## Homo sapiens HSH2D Hematopoietic SH2 domain-containing protein

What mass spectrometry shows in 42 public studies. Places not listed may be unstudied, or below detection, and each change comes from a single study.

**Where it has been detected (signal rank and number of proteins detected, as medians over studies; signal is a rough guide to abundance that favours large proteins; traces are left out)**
- EOL-1 cells: no. 1600 of 5900 (1 study)
- KG-1a cells: no. 1800 of 6000 (1 study)
- leukemic stem/progenitor cells: no. 2500 of 7800 (1 study)
- blastocyst: no. 2300 of 5800 (1 study)
- mobilized peripheral blood CD34+ cells: no. 2800 of 8300 (1 study)
- neutrophils: no. 2200 of 5000 (1 study)
- HL-60 cells: no. 2300 of 5300 (3 studies, 2000 to 3800)
- peripheral blood leukocytes: no. 2100 of 4100 (1 study)
- MOLM-13 cells: no. 2500 of 5800 (3 studies, 2000 to 3700)
- OCI-AML2 cells: no. 2200 of 4400 (1 study)
- JJN-3 cells: no. 3200 of 8400 (1 study)
- SET-2 cells: no. 2700 of 5900 (1 study)
- T2 cells: no. 2500 of 4700 (1 study)
- CD34+ hematopoietic stem/progenitor cells: no. 3200 of 7000 (1 study)
- OCI-Ly1 cells: no. 3500 of 7900 (1 study)
- NB4 cells: no. 3200 of 6000 (1 study)
- TEX cells: no. 3400 of 6800 (1 study)
- HMy2.C1R cells: no. 3700 of 7700 (1 study)
- MM.1S cells: no. 3500 of 6400 (6 studies, 2400 to 3800)
- blood neutrophils: no. 3000 of 4400 (2 studies, 2700 to 3300)
- NCI-H929 cells: no. 4200 of 8500 (1 study)
- RC-K8 cells: no. 4100 of 7800 (1 study)
- KG-1 cells: no. 3800 of 6000 (1 study)
- U937 cells: no. 4200 of 6400 (3 studies, 1900 to 4800)
- Ramos cells: no. 4600 of 6800 (1 study)
- mesenchymal stem cells: no. 4900 of 7500 (1 study)
- MCF7 cells: no. 5600 of 8300 (1 study)

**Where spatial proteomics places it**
- cytosol: NCI-H2009 cells

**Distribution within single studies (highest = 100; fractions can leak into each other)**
- haematopoietic and lymphoid cancer cell lines 100, kidney cancer cell lines 31, stomach cancer cell lines 21, skin cancer cell lines 20, down to autonomic ganglia cancer cell lines 7
- EOL-1 cells 100, KG-1a cells 89, MOLM-13 cells 69, SET-2 cells 41, down to PLB-985 cells 5
- COG-LL-394h cells 100, MHH-CALL-4 cells 89, PEER cells 77, BE-13 cells 65, down to Jurkat cells 7

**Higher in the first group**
- TGS1 knockdown vs control shRNA, in human acute myeloid leukaemia cells: 1.8-fold (n=3)
- term vs second trimester gestation, in extracellular vesicles isolated from human amniotic fluid: 3.5-fold (n=6)
- ancestral SARS-CoV-2 (3 days) vs UV-inactivated ancestral virus, in human Calu-3 lung adenocarcinoma cells: 1.6-fold (n=3)
- ancestral SARS-CoV-2 (3 days) vs not infected, in human Calu-3 lung adenocarcinoma cells: 1.7-fold (n=3)
- alpha variant SARS-CoV-2 (3 days) vs not infected, in human Calu-3 lung adenocarcinoma cells: 1.8-fold (n=3)
- 100 U interferon-beta vs vehicle at time point 6, in primary human CD4 T cells: 1.9-fold (n=4)
- 1000 U interferon-beta vs vehicle at time point 6, in primary human CD4 T cells: 1.9-fold (n=4)
- 100 U interferon-beta vs vehicle at time point 7, in primary human CD4 T cells: 4-fold (n=4)
- 1000 U interferon-beta vs vehicle at time point 7, in primary human CD4 T cells: 3.6-fold (n=4)
- sodium butyrate plus IL-5 (5 days) vs undifferentiated, in human HL-60 clone 15 cells: quantified only in Butyrate + IL-5 (n=4)
- CD44 siRNA knockdown vs control, in human MDA-MB-468 breast cancer cells: 1.5-fold (n=3)
- DOT1L inhibitor plus EZH2 inhibitor vs DMSO, in human OCI-Ly18 diffuse large B cell lymphoma cells: 1.5-fold (n=4)

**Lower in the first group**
- covalent PIN1 inhibitor CL41 vs DMSO, in cultured human cells: 1.4-fold (n=2)
- E14 (1 µM, 18 h) vs DMSO, in human MM.1S multiple myeloma cells: 2.1-fold (n=4)
- 100 nM crenolanib vs DMSO control, in extracellular vesicles secreted by human MOLM-14 acute myeloid leukemia cells: 2-fold (n=3)
- 10 nM crenolanib plus 50 nM HPI-1 vs DMSO control, in extracellular vesicles secreted by human MOLM-14 acute myeloid leukemia cells: 1.9-fold (n=3)

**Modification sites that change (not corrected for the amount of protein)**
- S175 phosphorylation (Q96JZ2): 30 min anti-IgM stimulation vs unstimulated, both with DMSO solvent, in human BL-2 Burkitt lymphoma cells: 2.5-fold higher (n=2)
- S194 phosphorylation (Q96JZ2): 30 min anti-IgM stimulation vs unstimulated, both with DMSO solvent, in human BL-2 Burkitt lymphoma cells: 1.4-fold higher (n=2)
- S194 phosphorylation (Q96JZ2): MRTX1257 (24 h) vs DMSO, in human NCI-H358 lung cancer cells: 1.6-fold lower (n=4)
- S251 phosphorylation (Q96JZ2): 30 min anti-IgM stimulation vs unstimulated, both with DMSO solvent, in human BL-2 Burkitt lymphoma cells: 2.3-fold lower (n=2)
- S276 phosphorylation (Q96JZ2): 30 min anti-IgM stimulation vs unstimulated, both with DMSO solvent, in human BL-2 Burkitt lymphoma cells: 1.6-fold higher (n=2)
- S298 phosphorylation (Q96JZ2): 30 min anti-IgM stimulation vs unstimulated, both with DMSO solvent, in human BL-2 Burkitt lymphoma cells: 1.4-fold higher (n=2)
- S298 phosphorylation (Q96JZ2): 10% serum (10 min) vs untreated, in human DLD-1 cells: 450-fold higher (n=4)
- S298 phosphorylation (Q96JZ2): 18 nM carfilzomib (24 h) vs DMSO, in human MM.1S multiple myeloma cells: 3.6-fold lower (n=3)